## Drosophila melanogaster Kinesin-like protein Klp98A (Klp98A) [Q9VB25]

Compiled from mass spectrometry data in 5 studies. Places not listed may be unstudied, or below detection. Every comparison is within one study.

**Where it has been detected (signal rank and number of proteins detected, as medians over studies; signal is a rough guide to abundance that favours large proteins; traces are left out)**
- prepupa	#2600 of 6900 (1 study)
- S2R+ cells	#2200 of 4200 (1 study)
- midgut	#1600 of 2400 (1 study)
- larva	#3100 of 5100 (2 studies, 3000 to 3200)

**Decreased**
- P. entomophila infection (16 h) vs uninfected, in dissected guts of adult female Drosophila melanogaster: 2.9× (n=5)
- Virilizer knockdown vs lacZ control knockdown, in Drosophila S2R+ cells: 1.6× (n=4)